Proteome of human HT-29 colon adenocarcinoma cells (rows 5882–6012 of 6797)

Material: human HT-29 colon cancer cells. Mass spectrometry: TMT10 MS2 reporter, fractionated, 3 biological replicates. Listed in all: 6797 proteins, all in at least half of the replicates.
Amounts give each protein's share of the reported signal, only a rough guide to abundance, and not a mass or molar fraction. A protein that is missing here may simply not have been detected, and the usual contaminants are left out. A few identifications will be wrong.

- FLYWCH2 – FLYWCH family member 2 [Q96CP2]; 15 ppm
- PTPMT1 – Phosphatidylglycerophosphatase and protein-tyrosine phosphatase 1 [Q8WUK0]; 15 ppm
- SERPINE2 – Glia-derived nexin [P07093]; 15 ppm
- RILPL1 – RILP-like protein 1 [Q5EBL4]; 15 ppm
- UQCC1 – Ubiquinol-cytochrome c reductase complex assembly factor 1 [Q9NVA1]; 15 ppm
- GNPTAB – N-acetylglucosamine-1-phosphotransferase subunits alpha/beta [Q3T906]; 15 ppm
- CRTC3 – CREB-regulated transcription coactivator 3 [Q6UUV7]; 15 ppm
- TBC1D22B – TBC1 domain family member 22B [Q9NU19]; 15 ppm
- ARID4A – AT-rich interactive domain-containing protein 4A [P29374]; 15 ppm
- RFT1 – Man(5)GlcNAc(2)-PP-dolichol translocation protein RFT1 [Q96AA3]; 15 ppm
- C2CD4C – C2 calcium-dependent domain-containing protein 4C [Q8TF44]; 15 ppm
- NGRN – Neugrin [Q9NPE2]; 15 ppm
- SH2B3 – SH2B adapter protein 3 [Q9UQQ2]; 15 ppm
- CCDC61 – Centrosomal protein CCDC61 [Q9Y6R9]; 15 ppm
- SYVN1 – E3 ubiquitin-protein ligase synoviolin [Q86TM6]; 15 ppm
- RBM24/RBM38 – RNA-binding protein 24 [Q9BX46]; 15 ppm
- R3HCC1 – R3H and coiled-coil domain-containing protein 1 [Q9Y3T6]; 15 ppm
- ANKRD13A – Ankyrin repeat domain-containing protein 13A [Q8IZ07]; 15 ppm
- MOB3A – MOB kinase activator 3A [Q96BX8]; 15 ppm
- SLC20A2 – Sodium-dependent phosphate transporter 2 [Q08357]; 15 ppm
- SPG11 – Spatacsin [Q96JI7]; 15 ppm
- ARL6 – ADP-ribosylation factor-like protein 6 [Q9H0F7]; 15 ppm
- CCDC71L – Coiled-coil domain-containing protein 71L [Q8N9Z2]; 15 ppm
- OXNAD1 – Oxidoreductase NAD-binding domain-containing protein 1 [Q96HP4]; 15 ppm
- FEM1B – Protein fem-1 homolog B [Q9UK73]; 15 ppm
- MED10 – Mediator of RNA polymerase II transcription subunit 10 [Q9BTT4]; 15 ppm
- FBH1 – F-box DNA helicase 1 [Q8NFZ0]; 15 ppm
- KLHL9/KLHL13 – Kelch-like protein 9 [Q9P2J3]; 15 ppm
- CCNDBP1 – Cyclin-D1-binding protein 1 [O95273]; 15 ppm
- MBD2 – Methyl-CpG-binding domain protein 2 [Q9UBB5]; 15 ppm
- GPN3 – GPN-loop GTPase 3 [Q9UHW5]; 15 ppm
- HEATR5A – HEAT repeat-containing protein 5A [Q86XA9]; 15 ppm
- GALNS – N-acetylgalactosamine-6-sulfatase [P34059]; 15 ppm
- SOX4 – Transcription factor SOX-4 [Q06945]; 15 ppm
- OPA3 – Optic atrophy 3 protein [Q9H6K4]; 15 ppm
- EEF1AKMT2 – EEF1A lysine methyltransferase 2 [Q5JPI9]; 15 ppm
- PAIP2B – Polyadenylate-binding protein-interacting protein 2B [Q9ULR5]; 15 ppm
- BPGM – Bisphosphoglycerate mutase [P07738]; 15 ppm
- RAB32 – Ras-related protein Rab-32 [Q13637]; 15 ppm
- PSRC1 – Proline and serine rich coiled-coil 1 [Q5T2Z1]; 15 ppm
- FADS3 – Fatty acid desaturase 3 [Q9Y5Q0]; 15 ppm
- LRRC58 – Leucine-rich repeat-containing protein 58 [Q96CX6]; 15 ppm
- KBTBD11 – Kelch repeat and BTB domain-containing protein 11 [O94819]; 15 ppm
- FKRP – Ribitol 5-phosphate transferase FKRP [Q9H9S5]; 15 ppm
- PSMC3IP – Homologous-pairing protein 2 homolog [Q9P2W1]; 15 ppm
- CHMP6 – Charged multivesicular body protein 6 [Q96FZ7]; 15 ppm
- COMMD10 – COMM domain-containing protein 10 [Q9Y6G5]; 15 ppm
- BHLHE40/BHLHE41 – Class E basic helix-loop-helix protein 40 [O14503]; 15 ppm
- STX10 – Syntaxin-10 [O60499]; 15 ppm
- NAGA – Alpha-N-acetylgalactosaminidase [P17050]; 15 ppm
- MCRIP1 – Mapk-regulated corepressor-interacting protein 1 [C9JLW8]; 15 ppm
- NRDE2 – Nuclear exosome regulator NRDE2 [Q9H7Z3]; 15 ppm
- UBE2F – NEDD8-conjugating enzyme UBE2F [Q969M7]; 15 ppm
- PLEKHJ1 – Pleckstrin homology domain-containing family J member 1 [Q9NW61]; 15 ppm
- OVCA2 – Esterase OVCA2 [Q8WZ82]; 15 ppm
- DCN – Decorin [P07585]; 15 ppm
- NT5C3B – 7-methylguanosine phosphate-specific 5'-nucleotidase [Q969T7]; 15 ppm
- PNO1 – RNA-binding protein PNO1 [Q9NRX1]; 15 ppm
- DPH2 – 2-(3-amino-3-carboxypropyl)histidine synthase subunit 2 [Q9BQC3]; 15 ppm
- COMMD2 – COMM domain-containing protein 2 [Q86X83]; 15 ppm
- TP53I3 – Quinone oxidoreductase PIG3 [Q53FA7]; 15 ppm
- LMO4 – LIM domain transcription factor LMO4 [P61968]; 14 ppm
- DNAJC15 – DnaJ homolog subfamily C member 15 [Q9Y5T4]; 14 ppm
- IP6K1 – Inositol hexakisphosphate kinase 1 [Q92551]; 14 ppm
- CABLES1 – CDK5 and ABL1 enzyme substrate 1 [Q8TDN4]; 14 ppm
- CENPX – Centromere protein X [A8MT69]; 14 ppm
- ATP8B2 – Phospholipid-transporting ATPase ID [P98198]; 14 ppm
- IQCB1 – IQ calmodulin-binding motif-containing protein 1 [Q15051]; 14 ppm
- FXN – Frataxin, mitochondrial [Q16595]; 14 ppm
- ARHGAP22 – Rho GTPase-activating protein 22 [Q7Z5H3]; 14 ppm
- GMPPB – Mannose-1-phosphate guanylyltransferase catalytic subunit beta [Q9Y5P6]; 14 ppm
- PHLDA3 – Pleckstrin homology-like domain family A member 3 [Q9Y5J5]; 14 ppm
- ZNF219 – Zinc finger protein 219 [Q9P2Y4]; 14 ppm
- ZBTB40 – Zinc finger and BTB domain-containing protein 40 [Q9NUA8]; 14 ppm
- USP37 – Ubiquitin carboxyl-terminal hydrolase 37 [Q86T82]; 14 ppm
- MXRA5 – Matrix-remodeling-associated protein 5 [Q9NR99]; 14 ppm
- ACTG1 – Actin, cytoplasmic 2 [P63261]; 14 ppm
- GTPBP8 – GTP-binding protein 8 [Q8N3Z3]; 14 ppm
- PPP1R14B – Protein phosphatase 1 regulatory subunit 14B [Q96C90]; 14 ppm
- PGK2 – Phosphoglycerate kinase 2 [P07205]; 14 ppm
- WDR41 – WD repeat-containing protein 41 [Q9HAD4]; 14 ppm
- CDC42BPG – Serine/threonine-protein kinase MRCK gamma [Q6DT37]; 14 ppm
- RPS6KB2 – Ribosomal protein S6 kinase beta-2 [Q9UBS0]; 14 ppm
- BMP2K – BMP-2-inducible protein kinase [Q9NSY1]; 14 ppm
- DUSP11 – RNA/RNP complex-1-interacting phosphatase [O75319]; 14 ppm
- RSAD1 – Radical S-adenosyl methionine domain-containing protein 1, mitochondrial [Q9HA92]; 14 ppm
- RSPRY1 – RING finger and SPRY domain-containing protein 1 [Q96DX4]; 14 ppm
- PAGR1 – PAXIP1-associated glutamate-rich protein 1 [Q9BTK6]; 14 ppm
- SIAE – Sialate O-acetylesterase [Q9HAT2]; 14 ppm
- SLX9 – Ribosome biogenesis protein SLX9 homolog [Q9NSI2]; 14 ppm
- SLC35F6 – Solute carrier family 35 member F6 [Q8N357]; 14 ppm
- COX18 – Cytochrome c oxidase assembly protein COX18, mitochondrial [Q8N8Q8]; 14 ppm
- SPATA13 – Spermatogenesis-associated protein 13 [Q96N96]; 14 ppm
- KLHL26 – Kelch-like protein 26 [Q53HC5]; 14 ppm
- SEL1L3 – Protein sel-1 homolog 3 [Q68CR1]; 14 ppm
- TTYH3 – Protein tweety homolog 3 [Q9C0H2]; 14 ppm
- FEM1A – Protein fem-1 homolog A [Q9BSK4]; 14 ppm
- A0A1W2PRB8 – Cofactor required for Sp1 transcriptional activation subunit 6; 14 ppm
- ZCCHC7 – Zinc finger CCHC domain-containing protein 7 [Q8N3Z6]; 14 ppm
- NAB1 – NGFI-A-binding protein 1 [Q13506]; 14 ppm
- TRIM3 – Tripartite motif-containing protein 3 [O75382]; 14 ppm
- SMG5 – Nonsense-mediated mRNA decay factor SMG5 [Q9UPR3]; 14 ppm
- PTDSS2 – Phosphatidylserine synthase 2 [Q9BVG9]; 14 ppm
- DECR2 – Peroxisomal 2,4-dienoyl-CoA reductase [(3E)-enoyl-CoA-producing] [Q9NUI1]; 14 ppm
- PTAR1 – Protein prenyltransferase alpha subunit repeat-containing protein 1 [Q7Z6K3]; 14 ppm
- ASNSD1 [U3KQP1]; 14 ppm
- VMA22 – Vacuolar ATPase assembly protein VMA22 [Q96NT0]; 14 ppm
- CDIPT – CDP-diacylglycerol--inositol 3-phosphatidyltransferase [O14735]; 14 ppm
- LMAN2L – VIP36-like protein [Q9H0V9]; 14 ppm
- FSAF1 – 40S small subunit processome assembly factor 1 [Q8NDD1]; 14 ppm
- DYNC2I1 – Cytoplasmic dynein 2 intermediate chain 1 [Q8WVS4]; 14 ppm
- GK/GK3 – Glycerol kinase [P32189]; 14 ppm
- DAB2 – Disabled homolog 2 [P98082]; 14 ppm
- CHD6 – Chromodomain-helicase-DNA-binding protein 6 [Q8TD26]; 14 ppm
- GPR107 – Protein GPR107 [Q5VW38]; 14 ppm
- AGPAT3 – 1-acyl-sn-glycerol-3-phosphate acyltransferase gamma [Q9NRZ7]; 14 ppm
- RHBDD3 – Rhomboid domain-containing protein 3 [Q9Y3P4]; 14 ppm
- TPBG – Trophoblast glycoprotein [Q13641]; 14 ppm
- C2orf69 – Mitochondrial protein C2orf69 [Q8N8R5]; 14 ppm
- BDP1 – Transcription factor TFIIIB component B'' homolog [A6H8Y1]; 14 ppm
- DUSP23 – Dual specificity protein phosphatase 23 [Q9BVJ7]; 14 ppm
- TXNL4B – Thioredoxin-like protein 4B [Q9NX01]; 14 ppm
- EXOSC3 – Exosome complex component RRP40 [Q9NQT5]; 14 ppm
- BRMS1 – Breast cancer metastasis-suppressor 1 [Q9HCU9]; 14 ppm
- TRIM59 – Tripartite motif-containing protein 59 [Q8IWR1]; 14 ppm
- KDM4A – Lysine-specific demethylase 4A [O75164]; 14 ppm
- FASTKD1 – FAST kinase domain-containing protein 1, mitochondrial [Q53R41]; 14 ppm
- ARSB – Arylsulfatase B [P15848]; 14 ppm
- PEX3 – Peroxisomal biogenesis factor 3 [P56589]; 14 ppm
- C1orf43 – Protein C1orf43 [Q9BWL3]; 14 ppm
- PALM – Paralemmin-1 [O75781]; 14 ppm